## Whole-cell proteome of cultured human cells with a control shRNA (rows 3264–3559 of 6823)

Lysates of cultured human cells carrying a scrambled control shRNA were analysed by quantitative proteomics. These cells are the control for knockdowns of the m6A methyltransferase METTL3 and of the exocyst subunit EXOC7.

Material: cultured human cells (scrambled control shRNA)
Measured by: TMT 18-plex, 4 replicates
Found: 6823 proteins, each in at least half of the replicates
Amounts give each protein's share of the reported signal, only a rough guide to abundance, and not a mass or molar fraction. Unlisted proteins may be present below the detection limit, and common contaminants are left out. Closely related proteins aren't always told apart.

Serine/threonine-protein phosphatase 6 regulatory subunit 1 (PPP6R1): 15 ppm; Ran-binding protein 6 (RANBP6): 15 ppm; Succinate dehydrogenase cytochrome b560 subunit, mitochondrial (SDHC): 15 ppm; SURP and G-patch domain-containing protein 1 (SUGP1): 15 ppm; THO complex subunit 1 (THOC1): 15 ppm; Lysyl oxidase homolog 2 (LOXL2): 15 ppm; Sorting nexin-8 (SNX8): 15 ppm; Nesprin-2 (SYNE2): 15 ppm.
Origin recognition complex subunit 2 (ORC2): 15 ppm; FAD-linked sulfhydryl oxidase ALR (GFER): 15 ppm; Vesicle-associated membrane protein 8 (VAMP8): 15 ppm; Ubiquitin carboxyl-terminal hydrolase 39 (USP39): 15 ppm; rRNA 2'-O-methyltransferase fibrillarin (FBL): 15 ppm; V-type proton ATPase 16 kDa proteolipid subunit c (ATP6V0C): 15 ppm; Antigen peptide transporter 1 (TAP1): 15 ppm; FK506-binding protein 15 (FKBP15): 15 ppm.
Vacuolar protein sorting-associated protein 16 homolog (VPS16): 15 ppm; Golgi phosphoprotein 3-like (GOLPH3L): 15 ppm; TBC1 domain family member 8B (TBC1D8B): 15 ppm; Exocyst complex component 7 (EXOC7): 15 ppm; Rho GTPase-activating protein 45 (ARHGAP45): 15 ppm; Electron transfer flavoprotein-ubiquinone oxidoreductase, mitochondrial (ETFDH): 15 ppm; tRNA (cytidine(32)/guanosine(34)-2'-O)-methyltransferase (FTSJ1): 15 ppm; Small ribosomal subunit protein uS7m (MRPS7): 15 ppm.
Calmodulin-regulated spectrin-associated protein 1 (CAMSAP1): 15 ppm; Crooked neck-like protein 1 (CRNKL1): 14 ppm; Stromal cell-derived factor 2 (SDF2): 14 ppm; Protein regulator of cytokinesis 1 (PRC1): 14 ppm; Gamma-taxilin (TXLNG): 14 ppm; Kunitz-type protease inhibitor 2 (SPINT2): 14 ppm; Ubiquitin-conjugating enzyme E2 H (UBE2H): 14 ppm; Pre-mRNA-splicing factor ATP-dependent RNA helicase PRP16 (DHX38): 14 ppm.
COX assembly mitochondrial protein 2 homolog (CMC2): 14 ppm; Cytospin-A (SPECC1L): 14 ppm; V-type proton ATPase subunit F (ATP6V1F): 14 ppm; Ras-related protein Rab-31 (RAB31): 14 ppm; Small ribosomal subunit protein mS35 (MRPS35): 14 ppm; Pleckstrin homology domain-containing family F member 2 (PLEKHF2): 14 ppm; Conserved oligomeric Golgi complex subunit 5 (COG5): 14 ppm; Probable ATP-dependent RNA helicase DDX20 (DDX20): 14 ppm.
Ubiquitin carboxyl-terminal hydrolase 19 (USP19): 14 ppm; 40-kDa huntingtin-associated protein (F8A1): 14 ppm; Peptidyl-prolyl cis-trans isomerase C (PPIC): 14 ppm; Retinaldehyde dehydrogenase 3 (ALDH1A3): 14 ppm; ATP-dependent DNA helicase Q1 (RECQL): 14 ppm; Transmembrane protein 41B (TMEM41B): 14 ppm; Integrator complex subunit 7 (INTS7): 14 ppm; Insulin receptor substrate 2 (IRS2): 14 ppm.
Protein O-mannosyl-transferase TMTC3 (TMTC3): 14 ppm; FHF complex subunit HOOK interacting protein 2A (FHIP2A): 14 ppm; Small ribosomal subunit protein mS40 (MRPS18B): 14 ppm; UDP-N-acetylglucosamine--dolichyl-phosphate N-acetylglucosaminephosphotransferase (DPAGT1): 14 ppm; Proteasome subunit beta type-9 (PSMB9): 14 ppm; Protein KTI12 homolog (KTI12): 14 ppm; Cancer-related nucleoside-triphosphatase (NTPCR): 14 ppm; Nestin (NES): 14 ppm.
DnaJ homolog subfamily C member 10 (DNAJC10): 14 ppm; Alpha-1,2-mannosyltransferase ALG9 (ALG9): 14 ppm; WASH complex subunit 5 (WASHC5): 14 ppm; Deubiquitinase OTUD6B (OTUD6B): 14 ppm; Meiotic nuclear division protein 1 homolog (MND1): 14 ppm; Prostaglandin reductase 1 (PTGR1): 14 ppm; Type-1 angiotensin II receptor-associated protein (AGTRAP): 14 ppm; Peroxisomal membrane protein PEX14 (PEX14): 14 ppm.
Mannose-1-phosphate guanylyltransferase catalytic subunit beta (GMPPB): 14 ppm; F-box only protein 22 (FBXO22): 14 ppm; Protein KRI1 homolog (KRI1): 14 ppm; Nuclear pore complex protein Nup50 (NUP50): 14 ppm; Protein kinase C gamma type (PRKCG): 14 ppm; ATPase WRNIP1 (WRNIP1): 14 ppm; Mitochondrial import receptor subunit TOM20 homolog (TOMM20): 14 ppm; Microtubule-associated protein RP/EB family member 2 (MAPRE2): 14 ppm.
MOB kinase activator 3A (MOB3A): 14 ppm; Zinc transporter 7 (SLC30A7): 14 ppm; Protein FAM98A (FAM98A): 14 ppm; E3 ubiquitin-protein ligase RNF114 (RNF114): 14 ppm; RanBP-type and C3HC4-type zinc finger-containing protein 1 (RBCK1): 14 ppm; Sequestosome-1 (SQSTM1): 14 ppm; Basal cell adhesion molecule (BCAM): 14 ppm; Putative WAS protein family homolog 3 (WASH3P): 14 ppm.
Coiled-coil domain-containing protein 43 (CCDC43): 14 ppm; Putative peptidyl-tRNA hydrolase PTRHD1 (PTRHD1): 14 ppm; Threonine--tRNA ligase, mitochondrial (TARS2): 14 ppm; Nuclear receptor corepressor 2 (NCOR2): 14 ppm; Serine/arginine repetitive matrix protein 1 (SRRM1): 14 ppm; Large ribosomal subunit protein mL49 (MRPL49): 14 ppm; Neurogenic locus notch homolog protein 2 (NOTCH2): 14 ppm; Etoposide-induced protein 2.4 homolog (EI24): 14 ppm.
Delta-aminolevulinic acid dehydratase (ALAD): 14 ppm; Serine/threonine-protein kinase ATR (ATR): 14 ppm; Transcription factor JunD (JUND): 14 ppm; Protein arginine N-methyltransferase 7 (PRMT7): 14 ppm; Regulator of nonsense transcripts 3B (UPF3B): 14 ppm; Alpha-ketoglutarate dehydrogenase component 4 (KGD4): 14 ppm; Mixed lineage kinase domain-like protein (MLKL): 14 ppm; ATP-binding cassette sub-family D member 1 (ABCD1): 14 ppm.
Conserved oligomeric Golgi complex subunit 6 (COG6): 14 ppm; E3 ubiquitin-protein ligase SMURF2 (SMURF2): 14 ppm; CTTNBP2 N-terminal-like protein (CTTNBP2NL): 14 ppm; Guanine nucleotide-binding protein-like 3-like protein (GNL3L): 14 ppm; CCN family member 2 (CCN2): 14 ppm; Transcriptional adapter 3 (TADA3): 14 ppm; Phosphatidylinositol 3-kinase regulatory subunit alpha (PIK3R1): 14 ppm; tRNA-dihydrouridine(47) synthase [NAD(P)(+)]-like (DUS3L): 14 ppm.
E3 ubiquitin-protein ligase RNF31 (RNF31): 14 ppm; 3'-5' exoribonuclease HELZ2 (HELZ2): 14 ppm; Splicing factor 3B subunit 5 (SF3B5): 13 ppm; Transcription factor SOX-9 (SOX9): 13 ppm; Histone deacetylase 3 (HDAC3): 13 ppm; Rho GTPase-activating protein 39 (ARHGAP39): 13 ppm; Retinoic acid-induced protein 3 (GPRC5A): 13 ppm; Guanine nucleotide exchange factor MSS4 (RABIF): 13 ppm.
Chromatin target of PRMT1 protein (CHTOP): 13 ppm; DDB1- and CUL4-associated factor 11 (DCAF11): 13 ppm; Echinoderm microtubule-associated protein-like 3 (EML3): 13 ppm; Endothelial protein C receptor (PROCR): 13 ppm; tRNA (guanine(27)-N(2))-dimethyltransferase (TRMT1L): 13 ppm; Citron Rho-interacting kinase (CIT): 13 ppm; Ceramide synthase 6 (CERS6): 13 ppm; UPF0598 protein C8orf82 (C8orf82): 13 ppm.
GPALPP motifs-containing protein 1 (GPALPP1): 13 ppm; ERI1 exoribonuclease 3 (ERI3): 13 ppm; Activating signal cointegrator 1 (TRIP4): 13 ppm; Mannose-6-phosphate isomerase (MPI): 13 ppm; ADP-ribosylation factor-like protein 2 (ARL2): 13 ppm; DnaJ homolog subfamily C member 2 (DNAJC2): 13 ppm; Argininosuccinate lyase (ASL): 13 ppm; Integrator complex subunit 3 (INTS3): 13 ppm.
TSC22 domain family protein 4 (TSC22D4): 13 ppm; Kinesin-like protein KIF1B (KIF1B): 13 ppm; Syntaxin-3 (STX3): 13 ppm; NADH dehydrogenase [ubiquinone] flavoprotein 2, mitochondrial (NDUFV2): 13 ppm; Exocyst complex component 3 (EXOC3): 13 ppm; Acidic fibroblast growth factor intracellular-binding protein (FIBP): 13 ppm; Plakophilin-2 (PKP2): 13 ppm; Protein diaphanous homolog 3 (DIAPH3): 13 ppm.
Pleckstrin homology domain-containing family F member 1 (PLEKHF1): 13 ppm; Retinoblastoma-binding protein 5 (RBBP5): 13 ppm; Collagen alpha-1(VI) chain (COL6A1): 13 ppm; RNA-binding protein 15 (RBM15): 13 ppm; Chondroitin sulfate proteoglycan 4 (CSPG4): 13 ppm; V-type proton ATPase subunit H (ATP6V1H): 13 ppm; Ectopic P granules protein 5 homolog (EPG5): 13 ppm; Nuclear factor of activated T-cells, cytoplasmic 2 (NFATC2): 13 ppm.
E3 ubiquitin-protein ligase RBBP6 (RBBP6): 13 ppm; NudC domain-containing protein 2 (NUDCD2): 13 ppm; Sorting nexin-15 (SNX15): 13 ppm; OTU domain-containing protein 4 (OTUD4): 13 ppm; Chloride intracellular channel protein 6 (CLIC6): 13 ppm; Anoctamin-10 (ANO10): 13 ppm; Deoxynucleotidyltransferase terminal-interacting protein 1 (DNTTIP1): 13 ppm; Nucleoporin p58/p45 (NUP58): 13 ppm.
DNA helicase MCM8 (MCM8): 13 ppm; Tumor necrosis factor alpha-induced protein 2 (TNFAIP2): 13 ppm; Exportin-6 (XPO6): 13 ppm; Rho-related GTP-binding protein RhoF (RHOF): 13 ppm; 3-beta-hydroxysteroid-Delta(8),Delta(7)-isomerase (EBP): 13 ppm; Protein diaphanous homolog 2 (DIAPH2): 13 ppm; Mitochondrial carrier homolog 1 (MTCH1): 13 ppm; Transcription factor JunB (JUNB): 13 ppm.
AN1-type zinc finger protein 1 (ZFAND1): 13 ppm; Cyclin-dependent kinases regulatory subunit 1 (CKS1B): 13 ppm; Integrator complex subunit 1 (INTS1): 13 ppm; Serine/threonine-protein kinase SMG1 (SMG1): 13 ppm; Bridge-like lipid transfer protein family member 3A (BLTP3A): 13 ppm; Targeting protein for Xklp2 (TPX2): 13 ppm; Mitogen-activated protein kinase kinase kinase kinase 5 (MAP4K5): 13 ppm; ESF1 homolog (ESF1): 13 ppm.
AP2-associated protein kinase 1 (AAK1): 13 ppm; Protein farnesyltransferase/geranylgeranyltransferase type-1 subunit alpha (FNTA): 13 ppm; Small ribosomal subunit protein mS25 (MRPS25): 13 ppm; Homeobox protein cut-like 1 (CUX1): 13 ppm; NADP-dependent malic enzyme, mitochondrial (ME3): 13 ppm; CD276 antigen (CD276): 13 ppm; Regulatory-associated protein of mTOR (RPTOR): 13 ppm; Calpain-7 (CAPN7): 13 ppm.
Telomere length regulation protein TEL2 homolog (TELO2): 13 ppm; Spliceosome-associated protein CWC27 homolog (CWC27): 13 ppm; Midasin (MDN1): 13 ppm; Zinc finger CCCH-type antiviral protein 1-like (ZC3HAV1L): 13 ppm; Proto-oncogene c-Rel (REL): 13 ppm; Origin recognition complex subunit 3 (ORC3): 13 ppm; Adenosine 5'-monophosphoramidase HINT2 (HINT2): 13 ppm; Coiled-coil domain-containing protein 22 (CCDC22): 13 ppm.
Protein S100-A3 (S100A3): 13 ppm; Guanine nucleotide-binding protein subunit alpha-12 (GNA12): 13 ppm; ATP-dependent RNA helicase DDX24 (DDX24): 13 ppm; dCTP pyrophosphatase 1 (DCTPP1): 13 ppm; WAS protein family homolog 6 (WASH6P): 13 ppm; Metalloproteinase inhibitor 3 (TIMP3): 13 ppm; Serine/threonine-protein phosphatase 6 regulatory ankyrin repeat subunit A (ANKRD28): 13 ppm; Protein TANC2 (TANC2): 13 ppm.
Sulfhydryl oxidase 1 (QSOX1): 12 ppm; Chondroitin sulfate N-acetylgalactosaminyltransferase 2 (CSGALNACT2): 12 ppm; E3 ubiquitin-protein ligase ZNF598 (ZNF598): 12 ppm; Nuclear receptor coactivator 5 (NCOA5): 12 ppm; Huntingtin-interacting protein 1-related protein (HIP1R): 12 ppm; NADH dehydrogenase [ubiquinone] flavoprotein 1, mitochondrial (NDUFV1): 12 ppm; Mineralocorticoid receptor (NR3C2): 12 ppm; Vezatin (VEZT): 12 ppm.
Golgin subfamily A member 1 (GOLGA1): 12 ppm; Centrosomal protein of 97 kDa (CEP97): 12 ppm; Rab GTPase-activating protein 1-like (RABGAP1L): 12 ppm; Leucine-rich repeat-containing protein 20 (LRRC20): 12 ppm; EF-hand domain-containing protein D1 (EFHD1): 12 ppm; HEAT repeat-containing protein 5A (HEATR5A): 12 ppm; Ubiquitin-associated protein 2 (UBAP2): 12 ppm; Programmed cell death 1 ligand 1 (CD274): 12 ppm.
Rab11 family-interacting protein 5 (RAB11FIP5): 12 ppm; Programmed cell death protein 2-like (PDCD2L): 12 ppm; Protein 4.1 (EPB41): 12 ppm; Integrator complex subunit 13 (INTS13): 12 ppm; Grancalcin (GCA): 12 ppm; Protein LTV1 homolog (LTV1): 12 ppm; RNA-binding protein 42 (RBM42): 12 ppm; Complex I assembly factor TIMMDC1, mitochondrial (TIMMDC1): 12 ppm.
Dynein light chain Tctex-type 1 (DYNLT1): 12 ppm; Vacuolar protein sorting-associated protein 51 homolog (VPS51): 12 ppm; Large ribosomal subunit protein eL22 (RPL22): 12 ppm; Survival motor neuron protein (SMN1): 12 ppm; 1-acyl-sn-glycerol-3-phosphate acyltransferase alpha (AGPAT1): 12 ppm; Ran-binding protein 9 (RANBP9): 12 ppm; CDKN2AIP N-terminal-like protein (CDKN2AIPNL): 12 ppm; Small ribosomal subunit protein uS10m (MRPS10): 12 ppm.
Chromobox protein homolog 1 (CBX1): 12 ppm; Beta/gamma crystallin domain-containing protein 1 (CRYBG1): 12 ppm; CD2 antigen cytoplasmic tail-binding protein 2 (CD2BP2): 12 ppm; 4'-phosphopantetheine phosphatase (PANK4): 12 ppm; Glycoprotein-N-acetylgalactosamine 3-beta-galactosyltransferase 1 (C1GALT1): 12 ppm; Malonate--CoA ligase ACSF3, mitochondrial (ACSF3): 12 ppm; TNF receptor-associated factor 2 (TRAF2): 12 ppm; RNA polymerase II elongation factor ELL (ELL): 12 ppm.
Threonine synthase-like 1 (THNSL1): 12 ppm; Adaptin ear-binding coat-associated protein 1 (NECAP1): 12 ppm; Epidermal growth factor receptor kinase substrate 8 (EPS8): 12 ppm; Metal cation symporter ZIP14 (SLC39A14): 12 ppm; E3 ubiquitin-protein ligase PPP1R11 (PPP1R11): 12 ppm; Ankyrin repeat and SAM domain-containing protein 1A (ANKS1A): 12 ppm; Casein kinase I isoform delta (CSNK1D): 12 ppm; Telomerase Cajal body protein 1 (WRAP53): 12 ppm.
Filamin-binding LIM protein 1 (FBLIM1): 12 ppm; Beta-hexosaminidase subunit alpha (HEXA): 12 ppm; Liprin-beta-1 (PPFIBP1): 12 ppm; Calcium-binding and coiled-coil domain-containing protein 1 (CALCOCO1): 12 ppm; Protein arginine N-methyltransferase 3 (PRMT3): 12 ppm; Zinc finger CCCH domain-containing protein 14 (ZC3H14): 12 ppm; Protein kinase C and casein kinase substrate in neurons protein 3 (PACSIN3): 12 ppm; TSC22 domain family protein 2 (TSC22D2): 12 ppm.
Arf-GAP with coiled-coil, ANK repeat and PH domain-containing protein 2 (ACAP2): 12 ppm; Actin nucleation-promoting factor WASL (WASL): 12 ppm; Centrosome-associated protein 350 (CEP350): 12 ppm; Endoplasmic reticulum-Golgi intermediate compartment protein 2 (ERGIC2): 12 ppm; Metallothionein-1F (MT1F): 12 ppm; Vesicle transport through interaction with t-SNAREs homolog 1A (VTI1A): 12 ppm; Vesicle transport protein SEC20 (BNIP1): 12 ppm; Transcription elongation factor A protein 2 (TCEA2): 12 ppm.
Protein CIP2A (CIP2A): 12 ppm; Sodium-dependent phosphate transporter 1 (SLC20A1): 12 ppm; TBC1 domain family member 5 (TBC1D5): 12 ppm; E3 ubiquitin-protein ligase TRIM38 (TRIM38): 12 ppm; Serine/threonine-protein phosphatase 2B catalytic subunit gamma isoform (PPP3CC): 12 ppm; Lysosomal dipeptide transporter MFSD1 (MFSD1): 12 ppm; Nuclear pore membrane glycoprotein 210 (NUP210): 12 ppm; General transcription and DNA repair factor IIH helicase/translocase subunit XPB (ERCC3): 12 ppm.
Sphingosine-1-phosphate phosphatase 1 (SGPP1): 12 ppm; Double-strand-break repair protein rad21 homolog (RAD21): 12 ppm; Nuclear nucleic acid-binding protein C1D (C1D): 12 ppm; ATP-dependent DNA helicase Q5 (RECQL5): 12 ppm; Choline transporter-like protein 2 (SLC44A2): 12 ppm; Proline-serine-threonine phosphatase-interacting protein 2 (PSTPIP2): 12 ppm; Damage-control phosphatase ARMT1 (ARMT1): 12 ppm; Mediator of RNA polymerase II transcription subunit 23 (MED23): 12 ppm.
Large ribosomal subunit protein bL9m (MRPL9): 12 ppm; Oxysterol-binding protein-related protein 2 (OSBPL2): 12 ppm; Nucleoredoxin (NXN): 12 ppm; Guanosine-3',5'-bis(diphosphate) 3'-pyrophosphohydrolase MESH1 (HDDC3): 12 ppm; Beta-glucuronidase (GUSB): 11 ppm; SAP30-binding protein (SAP30BP): 11 ppm; Amine oxidase [flavin-containing] A (MAOA): 11 ppm; mRNA-capping enzyme (RNGTT): 11 ppm.
Pre-mRNA 3'-end-processing factor FIP1 (FIP1L1): 11 ppm; Heat shock factor protein 1 (HSF1): 11 ppm; GDP-Man:Man(3)GlcNAc(2)-PP-Dol alpha-1,2-mannosyltransferase (ALG11): 11 ppm; NADH dehydrogenase [ubiquinone] 1 beta subcomplex subunit 10 (NDUFB10): 11 ppm; Arginine and glutamate-rich protein 1 (ARGLU1): 11 ppm; Tetraspanin-4 (TSPAN4): 11 ppm; Carbohydrate sulfotransferase 11 (CHST11): 11 ppm; Elongator complex protein 6 (ELP6): 11 ppm.
EP300-interacting inhibitor of differentiation 2 (EID2): 11 ppm; SPRY domain-containing protein 4 (SPRYD4): 11 ppm; E3 ubiquitin-protein ligase RING2 (RNF2): 11 ppm; Intersectin-2 (ITSN2): 11 ppm; Ganglioside-induced differentiation-associated protein 1 (GDAP1): 11 ppm; Splicing factor C9orf78 (C9orf78): 11 ppm; Intraflagellar transport protein 27 homolog (IFT27): 11 ppm; SPATS2-like protein (SPATS2L): 11 ppm.